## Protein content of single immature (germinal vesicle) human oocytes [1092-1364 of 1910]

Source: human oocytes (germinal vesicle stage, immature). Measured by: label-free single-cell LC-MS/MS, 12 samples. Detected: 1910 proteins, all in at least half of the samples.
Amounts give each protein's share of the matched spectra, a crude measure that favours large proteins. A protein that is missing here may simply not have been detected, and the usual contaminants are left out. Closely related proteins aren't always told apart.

Type-1 angiotensin II receptor-associated protein (AGTRAP): 0.02%; Carnitine O-palmitoyltransferase 2, mitochondrial (CPT2): 0.02%, seen in 10 of 12; Malonyl-CoA-acyl carrier protein transacylase, mitochondrial (MCAT): 0.02%; ADP-ribosylation factor 6 (ARF6): 0.02%; Large ribosomal subunit protein uL15 (RPL27A): 0.02%; Calmodulin-regulated spectrin-associated protein 1 (CAMSAP1): 0.02%, seen in 11 of 12; Glomulin (GLMN): 0.02%, seen in 11 of 12; ATP synthase F(0) complex subunit f, mitochondrial (ATP5MF): 0.02%; Piwi-like protein 1 (PIWIL1): 0.02%, seen in 11 of 12; Phosphatidate cytidylyltransferase 2 (CDS2): 0.019%, seen in 11 of 12; ELAV-like protein 2 (ELAVL2): 0.019%, seen in 11 of 12; Trafficking protein particle complex subunit 3 (TRAPPC3): 0.019%; Large ribosomal subunit protein uL23 (RPL23A): 0.019%; Dolichyl-diphosphooligosaccharide--protein glycosyltransferase subunit DAD1 (DAD1): 0.019%; Inositol monophosphatase 2 (IMPA2): 0.019%, seen in 11 of 12; Charged multivesicular body protein 5 (CHMP5): 0.019%, seen in 10 of 12; Heterogeneous nuclear ribonucleoprotein K (HNRNPK): 0.019%, seen in 11 of 12; Vesicle-associated membrane protein 7 (VAMP7): 0.019%; Squalene synthase (FDFT1): 0.019%, seen in 9 of 12; Dehydrogenase/reductase SDR family member 11 (DHRS11): 0.019%, seen in 11 of 12; Large ribosomal subunit protein eL31 (RPL31): 0.019%; Glutamate dehydrogenase 1, mitochondrial (GLUD1): 0.019%; Small ribosomal subunit protein eS6 (RPS6): 0.019%; Alpha-ketoglutarate dehydrogenase component 4 (KGD4): 0.019%; Small ribosomal subunit protein uS11 (RPS14): 0.019%; Calcium uniporter protein, mitochondrial (MCU): 0.019%; Small ribosomal subunit protein eS25 (RPS25): 0.019%; V-type proton ATPase subunit C 1 (ATP6V1C1): 0.019%, seen in 11 of 12.
Eukaryotic translation initiation factor 2 subunit 3 (EIF2S3): 0.019%, seen in 11 of 12; Proteasome subunit beta type-6 (PSMB6): 0.019%, seen in 11 of 12; Small ribosomal subunit protein uS12 (RPS23): 0.019%; Nucleoside diphosphate kinase A (NME1): 0.019%, seen in 11 of 12; Mitochondrial import receptor subunit TOM22 homolog (TOMM22): 0.019%; Pyrroline-5-carboxylate reductase 2 (PYCR2): 0.019%; COP9 signalosome complex subunit 8 (COPS8): 0.019%, seen in 11 of 12; Prefoldin subunit 2 (PFDN2): 0.019%, seen in 11 of 12; Double-stranded RNA-binding protein Staufen homolog 1 (STAU1): 0.019%, seen in 11 of 12; Cytochrome c oxidase subunit 6C (COX6C): 0.019%; Large ribosomal subunit protein mL38 (MRPL38): 0.019%; Ubiquitin-like modifier-activating enzyme 5 (UBA5): 0.019%, seen in 11 of 12; Ubiquitin-conjugating enzyme E2 variant 2 (UBE2V2): 0.019%, seen in 11 of 12; mRNA export factor RAE1 (RAE1): 0.018%, seen in 11 of 12; Insulin-like growth factor-binding protein 1 (IGFBP1): 0.018%, seen in 9 of 12; ATP synthase mitochondrial F1 complex assembly factor 1 (ATPAF1): 0.018%; S-formylglutathione hydrolase (ESD): 0.018%, seen in 11 of 12; Paralemmin-3 (PALM3): 0.018%, seen in 11 of 12; Diacylglycerol lipase-beta (DAGLB): 0.018%, seen in 11 of 12; Trafficking protein particle complex subunit 11 (TRAPPC11): 0.018%; Phosphatidylserine lipase ABHD16A (ABHD16A): 0.018%; DCN1-like protein 1 (DCUN1D1): 0.018%, seen in 11 of 12; 5'-nucleotidase domain-containing protein 3 (NT5DC3): 0.018%; Threonine synthase-like 1 (THNSL1): 0.018%, seen in 11 of 12; Peroxisomal acyl-coenzyme A oxidase 3 (ACOX3): 0.018%, seen in 9 of 12; Sodium/potassium-transporting ATPase subunit alpha-1 (ATP1A1): 0.018%, seen in 11 of 12; E3 ubiquitin-protein ligase RNF114 (RNF114): 0.018%, seen in 11 of 12; NFU1 iron-sulfur cluster scaffold homolog, mitochondrial (NFU1): 0.018%.
X-ray repair cross-complementing protein 6 (XRCC6): 0.018%, seen in 11 of 12; LisH domain-containing protein ARMC9 (ARMC9): 0.018%, seen in 11 of 12; Large ribosomal subunit protein bL21m (MRPL21): 0.018%; Isoamyl acetate-hydrolyzing esterase 1 homolog (IAH1): 0.018%, seen in 11 of 12; Serine beta-lactamase-like protein LACTB, mitochondrial (LACTB): 0.018%; Endoribonuclease LACTB2 (LACTB2): 0.018%; SEC23-interacting protein (SEC23IP): 0.018%, seen in 11 of 12; Dolichyl-diphosphooligosaccharide--protein glycosyltransferase subunit STT3B (STT3B): 0.018%; Lipid scramblase CLPTM1L (CLPTM1L): 0.018%; Omega-amidase NIT2 (NIT2): 0.018%, seen in 11 of 12; Bifunctional epoxide hydrolase 2 (EPHX2): 0.018%, seen in 11 of 12; Protein odr-4 homolog (ODR4): 0.018%, seen in 11 of 12; Citramalyl-CoA lyase, mitochondrial (CLYBL): 0.018%, seen in 11 of 12; Transmembrane protein 143 (TMEM143): 0.018%, seen in 11 of 12; Protein TMED8 (TMED8): 0.018%, seen in 11 of 12; Nascent polypeptide-associated complex subunit alpha, muscle-specific form (NACA): 0.018%, seen in 11 of 12; Adenine phosphoribosyltransferase (APRT): 0.018%, seen in 11 of 12; Mitochondrial fission factor (MFF): 0.018%, seen in 11 of 12; Transcription intermediary factor 1-beta (TRIM28): 0.018%, seen in 11 of 12; Microtubule-associated protein RP/EB family member 3 (MAPRE3): 0.018%, seen in 9 of 12; DCC-interacting protein 13-alpha (APPL1): 0.018%, seen in 11 of 12; Ran-specific GTPase-activating protein (RANBP1): 0.018%, seen in 10 of 12; Hepatocyte growth factor-regulated tyrosine kinase substrate (HGS): 0.018%, seen in 10 of 12; Spermatogenesis-associated protein 7 (SPATA7): 0.018%; Calcium-transporting ATPase type 2C member 1 (ATP2C1): 0.017%, seen in 10 of 12; GDP-fucose protein O-fucosyltransferase 1 (POFUT1): 0.017%; Phospholipase DDHD1 (DDHD1): 0.017%, seen in 9 of 12; ELAV-like protein 1 (ELAVL1): 0.017%, seen in 11 of 12.
[Pyruvate dehydrogenase [acetyl-transferring]]-phosphatase 1, mitochondrial (PDP1): 0.017%, seen in 11 of 12; Gem-associated protein 5 (GEMIN5): 0.017%, seen in 9 of 12; Large ribosomal subunit protein uL24 (RPL26): 0.017%; Mitochondrial import inner membrane translocase subunit Tim13 (TIMM13): 0.017%; Epidermal growth factor receptor substrate 15-like 1 (EPS15L1): 0.017%, seen in 11 of 12; Mannose-1-phosphate guanylyltransferase catalytic subunit beta (GMPPB): 0.017%, seen in 11 of 12; Acyl carrier protein, mitochondrial (NDUFAB1): 0.017%; ATP synthase F(0) complex subunit g, mitochondrial (ATP5MG): 0.017%; Mitofusin-1 (MFN1): 0.017%; L-lactate dehydrogenase A chain (LDHA): 0.017%, seen in 10 of 12; ADP-ribosylation factor GTPase-activating protein 3 (ARFGAP3): 0.017%, seen in 10 of 12; Clathrin interactor 1 (CLINT1): 0.017%, seen in 10 of 12; Protein C3orf33 (C3orf33): 0.017%; Glutathione S-transferase 3, mitochondrial (MGST3): 0.017%; Dehydrogenase/reductase SDR family member 7B (DHRS7B): 0.017%, seen in 11 of 12; Neuroplastin (NPTN): 0.017%, seen in 11 of 12; Growth hormone-inducible transmembrane protein (GHITM): 0.017%; Mitochondrial-processing peptidase subunit alpha (PMPCA): 0.017%, seen in 9 of 12; Procollagen galactosyltransferase 1 (COLGALT1): 0.017%; Alpha-centractin (ACTR1A): 0.017%, seen in 10 of 12; Tubulin-specific chaperone A (TBCA): 0.016%, seen in 11 of 12; Golgi phosphoprotein 3-like (GOLPH3L): 0.016%, seen in 11 of 12; CYFIP-related Rac1 interactor B (CYRIB): 0.016%, seen in 10 of 12; Rho guanine nucleotide exchange factor 7 (ARHGEF7): 0.016%, seen in 10 of 12; Ras-related protein Rab-4A (RAB4A): 0.016%, seen in 11 of 12; Syntaxin-6 (STX6): 0.016%, seen in 11 of 12; (3R)-3-hydroxyacyl-CoA dehydrogenase (HSD17B8): 0.016%, seen in 10 of 12; Synaptojanin-2-binding protein (SYNJ2BP): 0.016%.
Coiled-coil-helix-coiled-coil-helix domain-containing protein 2 (CHCHD2): 0.016%; Toll-interacting protein (TOLLIP): 0.016%; Lysosomal protective protein (CTSA): 0.016%; Laminin subunit beta-1 (LAMB1): 0.016%, seen in 9 of 12; Large ribosomal subunit protein mL41 (MRPL41): 0.016%; Small ribosomal subunit protein uS17m (MRPS17): 0.016%, seen in 11 of 12; GPI-anchor transamidase component PIGT (PIGT): 0.016%; Inorganic pyrophosphatase 2, mitochondrial (PPA2): 0.016%; tRNA (guanosine(18)-2'-O)-methyltransferase TARBP1 (TARBP1): 0.016%, seen in 10 of 12; Ras-related protein Rab-2B (RAB2B): 0.016%; ARF GTPase-activating protein GIT2 (GIT2): 0.016%, seen in 11 of 12; Acyl-CoA-binding protein (DBI): 0.016%, seen in 11 of 12; Small ribosomal subunit protein uS10 (RPS20): 0.016%; Transmembrane emp24 domain-containing protein 2 (TMED2): 0.016%; Tripeptidyl-peptidase 2 (TPP2): 0.016%, seen in 10 of 12; Large ribosomal subunit protein uL5 (RPL11): 0.016%; Microsomal glutathione S-transferase 2 (MGST2): 0.016%; Sorting nexin-9 (SNX9): 0.016%, seen in 10 of 12; Centromere/kinetochore protein zw10 homolog (ZW10): 0.016%; Coatomer subunit gamma-2 (COPG2): 0.016%, seen in 10 of 12; Isopentenyl-diphosphate Delta-isomerase 1 (IDI1): 0.016%; Protein LZIC (LZIC): 0.016%, seen in 11 of 12; Src substrate cortactin (CTTN): 0.016%, seen in 10 of 12; Cytoplasmic dynein 1 intermediate chain 2 (DYNC1I2): 0.016%, seen in 11 of 12; Large ribosomal subunit protein uL13 (RPL13A): 0.016%; Aminoacyl tRNA synthase complex-interacting multifunctional protein 2 (AIMP2): 0.016%, seen in 11 of 12; Cytochrome c oxidase assembly protein COX20, mitochondrial (COX20): 0.016%; 14 kDa phosphohistidine phosphatase (PHPT1): 0.016%, seen in 11 of 12.
Macrophage migration inhibitory factor (MIF): 0.016%; Large ribosomal subunit protein eL27 (RPL27): 0.016%, seen in 11 of 12; Large ribosomal subunit protein eL30 (RPL30): 0.016%, seen in 11 of 12; MOB kinase activator 2 (MOB2): 0.016%, seen in 11 of 12; ATP-dependent RNA helicase DHX15 (DHX15): 0.016%, seen in 11 of 12; Interferon-inducible double-stranded RNA-dependent protein kinase activator A (PRKRA): 0.016%, seen in 10 of 12; Large ribosomal subunit protein uL2 (RPL8): 0.016%, seen in 11 of 12; ATPase inhibitor, mitochondrial (ATP5IF1): 0.015%; Single-stranded DNA-binding protein, mitochondrial (SSBP1): 0.015%, seen in 10 of 12; U6 snRNA-associated Sm-like protein LSm7 (LSM7): 0.015%; Immunoglobulin superfamily member 10 (IGSF10): 0.015%, seen in 10 of 12; Sterol-4-alpha-carboxylate 3-dehydrogenase, decarboxylating (NSDHL): 0.015%; Ceramide transfer protein (CERT1): 0.015%, seen in 11 of 12; Geranylgeranyl transferase type-2 subunit alpha (RABGGTA): 0.015%, seen in 10 of 12; Small ribosomal subunit protein eS17 (RPS17): 0.015%, seen in 11 of 12; Protein FAM98A (FAM98A): 0.015%, seen in 11 of 12; Carbamoyl-phosphate synthase [ammonia], mitochondrial (CPS1): 0.015%; COMM domain-containing protein 6 (COMMD6): 0.015%, seen in 11 of 12; Angiotensinogen (AGT): 0.015%, seen in 9 of 12; ATP synthase peripheral stalk subunit F6, mitochondrial (ATP5PF): 0.015%; WD repeat domain phosphoinositide-interacting protein 2 (WIPI2): 0.015%, seen in 11 of 12; Mitochondrial import inner membrane translocase subunit TIM16 (PAM16): 0.015%; N-terminal kinase-like protein (SCYL1): 0.015%, seen in 10 of 12; Inositol-3-phosphate synthase 1 (ISYNA1): 0.015%, seen in 10 of 12; DNA polymerase subunit gamma-2 (POLG2): 0.015%, seen in 11 of 12; F-box/WD repeat-containing protein 9 (FBXW9): 0.015%, seen in 11 of 12; Coiled-coil domain-containing protein 124 (CCDC124): 0.015%, seen in 10 of 12; Serine hydrolase RBBP9 (RBBP9): 0.015%, seen in 11 of 12.
Vacuolar protein sorting-associated protein 45 (VPS45): 0.015%, seen in 11 of 12; Vacuolar protein sorting-associated protein 28 homolog (VPS28): 0.015%, seen in 11 of 12; Vacuolar protein sorting-associated protein 26B (VPS26B): 0.015%, seen in 10 of 12; Surfeit locus protein 4 (SURF4): 0.015%; Mechanosensitive cation channel TMEM63B (TMEM63B): 0.015%, seen in 11 of 12; ADP/ATP translocase 3 (SLC25A6): 0.015%; Protein RER1 (RER1): 0.015%, seen in 10 of 12; Platelet-activating factor acetylhydrolase IB subunit alpha2 (PAFAH1B2): 0.015%, seen in 10 of 12; UDP-N-acetylglucosamine transferase subunit ALG13 (ALG13): 0.015%, seen in 11 of 12; Serine dehydratase-like (SDSL): 0.015%, seen in 11 of 12; Melanoma inhibitory activity protein 2 (MIA2): 0.015%; Retinoic acid receptor responder protein 2 (RARRES2): 0.015%; Unconventional myosin-Vb (MYO5B): 0.015%, seen in 11 of 12; Protein SEC13 homolog (SEC13): 0.015%, seen in 11 of 12; von Willebrand factor A domain-containing protein 8 (VWA8): 0.015%, seen in 9 of 12; Importin subunit alpha-8 (KPNA7): 0.015%, seen in 11 of 12; Protein arginine N-methyltransferase 5 (PRMT5): 0.015%, seen in 11 of 12; ELMO domain-containing protein 2 (ELMOD2): 0.015%, seen in 11 of 12; Tetratricopeptide repeat protein 17 (TTC17): 0.015%, seen in 10 of 12; Cytochrome c oxidase subunit 7A2, mitochondrial (COX7A2): 0.015%; NADH dehydrogenase [ubiquinone] 1 subunit C2 (NDUFC2): 0.015%, seen in 10 of 12; Heterogeneous nuclear ribonucleoprotein A1 (HNRNPA1): 0.015%; Cysteine-rich secretory protein LCCL domain-containing 1 (CRISPLD1): 0.015%, seen in 9 of 12; Small ribosomal subunit protein eS26 (RPS26): 0.015%; Gamma-tubulin complex component 3 (TUBGCP3): 0.015%, seen in 10 of 12; ATP synthase F(1) complex subunit delta, mitochondrial (ATP5F1D): 0.014%, seen in 11 of 12; Rho GTPase-activating protein 17 (ARHGAP17): 0.014%, seen in 10 of 12; Coactosin-like protein (COTL1): 0.014%.
Large ribosomal subunit protein eL33 (RPL35A): 0.014%, seen in 11 of 12; Large ribosomal subunit protein eL24 (RPL24): 0.014%, seen in 11 of 12; Sorting nexin-3 (SNX3): 0.014%, seen in 11 of 12; Acetyl-CoA carboxylase 1 (ACACA): 0.014%, seen in 10 of 12; Guanine nucleotide-binding protein G(I)/G(S)/G(T) subunit beta-1 (GNB1): 0.014%, seen in 9 of 12; Macrophage mannose receptor 1 (MRC1): 0.014%, seen in 11 of 12; ADP-ribosylation factor 4 (ARF4): 0.014%, seen in 10 of 12; TOM1-like protein 1 (TOM1L1): 0.014%; Protein kinase C-binding protein NELL1 (NELL1): 0.014%, seen in 10 of 12; Probable proline--tRNA ligase, mitochondrial (PARS2): 0.014%; Methylosome protein WDR77 (WDR77): 0.014%, seen in 10 of 12; Cytochrome b-c1 complex subunit 7 (UQCRB): 0.014%; Transmembrane protein 205 (TMEM205): 0.014%; Nucleoplasmin-2 (NPM2): 0.014%, seen in 10 of 12; SH2/SH3 adapter protein NCK1 (NCK1): 0.014%, seen in 11 of 12; Nucleotidyltransferase MB21D2 (MB21D2): 0.014%, seen in 11 of 12; Renin receptor (ATP6AP2): 0.014%, seen in 10 of 12; Enoyl-[acyl-carrier-protein] reductase, mitochondrial (MECR): 0.014%, seen in 11 of 12; ADP-ribosylation factor-like protein 8B (ARL8B): 0.014%, seen in 11 of 12; Protein NipSnap homolog 2 (NIPSNAP2): 0.014%, seen in 10 of 12; ATP-dependent (S)-NAD(P)H-hydrate dehydratase (NAXD): 0.014%; Coatomer subunit zeta-1 (COPZ1): 0.014%, seen in 11 of 12; NBAS subunit of NRZ tethering complex (NBAS): 0.014%, seen in 11 of 12; Coiled-coil domain-containing protein 25 (CCDC25): 0.014%, seen in 11 of 12; KIF-binding protein (KIFBP): 0.014%, seen in 9 of 12; Large ribosomal subunit protein eL34 (RPL34): 0.014%; Acid ceramidase (ASAH1): 0.014%, seen in 9 of 12; Protein CDV3 homolog (CDV3): 0.014%, seen in 10 of 12.
Chitinase domain-containing protein 1 (CHID1): 0.014%; Frataxin, mitochondrial (FXN): 0.014%, seen in 11 of 12; Exportin-7 (XPO7): 0.014%, seen in 10 of 12; Kelch-like protein 18 (KLHL18): 0.014%, seen in 11 of 12; Nucleoporin NDC1 (NDC1): 0.014%, seen in 10 of 12; Serine/threonine-protein kinase PLK1 (PLK1): 0.014%, seen in 10 of 12; Catenin alpha-1 (CTNNA1): 0.014%, seen in 10 of 12; Trafficking protein particle complex subunit 4 (TRAPPC4): 0.014%, seen in 11 of 12; E3 ubiquitin-protein ligase TRIP12 (TRIP12): 0.014%, seen in 9 of 12; Stalled ribosome sensor GCN1 (GCN1): 0.014%, seen in 10 of 12; Proteasome subunit beta type-7 (PSMB7): 0.014%, seen in 11 of 12; Protein TFG (TFG): 0.014%; Asparaginyl-tRNA synthetase (NARS2): 0.014%, seen in 10 of 12; Phospholipid hydroperoxide glutathione peroxidase GPX4 (GPX4): 0.014%; CTP synthase 1 (CTPS1): 0.013%, seen in 8 of 12; Cytochrome b-c1 complex subunit 9 (UQCR10): 0.013%; Myocilin opposite strand protein (MYOCOS): 0.013%, seen in 11 of 12; Sentrin-specific protease 8 (SENP8): 0.013%, seen in 10 of 12; AP-3 complex subunit mu-2 (AP3M2): 0.013%, seen in 11 of 12; Trafficking protein particle complex subunit 1 (TRAPPC1): 0.013%, seen in 10 of 12; Small ribosomal subunit protein eS21 (RPS21): 0.013%, seen in 10 of 12; Deoxyribose-phosphate aldolase (DERA): 0.013%, seen in 11 of 12; Mitochondrial dicarboxylate carrier (SLC25A10): 0.013%, seen in 11 of 12; Heterogeneous nuclear ribonucleoprotein D0 (HNRNPD): 0.013%, seen in 11 of 12; Tax1-binding protein 1 (TAX1BP1): 0.013%, seen in 8 of 12; Testican-1 (SPOCK1): 0.013%, seen in 11 of 12; TIP41-like protein (TIPRL): 0.013%, seen in 10 of 12; rRNA methyltransferase 3, mitochondrial (MRM3): 0.013%.
Persulfide dioxygenase ETHE1, mitochondrial (ETHE1): 0.013%, seen in 11 of 12; D-ribitol-5-phosphate cytidylyltransferase (CRPPA): 0.013%, seen in 11 of 12; Protein N-lysine methyltransferase METTL21A (METTL21A): 0.013%, seen in 11 of 12; Lysyl oxidase homolog 2 (LOXL2): 0.013%, seen in 8 of 12; Actin-related protein 2/3 complex subunit 5-like protein (ARPC5L): 0.013%, seen in 11 of 12; Acyl-coenzyme A thioesterase 8 (ACOT8): 0.013%; Charged multivesicular body protein 4b (CHMP4B): 0.013%; Obg-like ATPase 1 (OLA1): 0.013%, seen in 11 of 12; Protein DPCD (DPCD): 0.013%, seen in 11 of 12; Rab GTPase-activating protein 1 (RABGAP1): 0.013%, seen in 10 of 12; Eukaryotic translation initiation factor 2 subunit 1 (EIF2S1): 0.013%, seen in 10 of 12; Serine/threonine-protein kinase mTOR (MTOR): 0.013%, seen in 11 of 12; Deoxyguanosine kinase, mitochondrial (DGUOK): 0.013%, seen in 9 of 12; Ketosamine-3-kinase (FN3KRP): 0.013%, seen in 9 of 12; Phosphatidylinositol-binding clathrin assembly protein (PICALM): 0.013%, seen in 10 of 12; Iron-sulfur clusters transporter ABCB7, mitochondrial (ABCB7): 0.013%; MICOS complex subunit MIC27 (APOOL): 0.013%, seen in 10 of 12; Large ribosomal subunit protein bL28m (MRPL28): 0.013%, seen in 10 of 12; Lipid droplet-regulating VLDL assembly factor AUP1 (AUP1): 0.013%, seen in 11 of 12; NPC intracellular cholesterol transporter 2 (NPC2): 0.013%, seen in 10 of 12; VIP36-like protein (LMAN2L): 0.013%, seen in 11 of 12.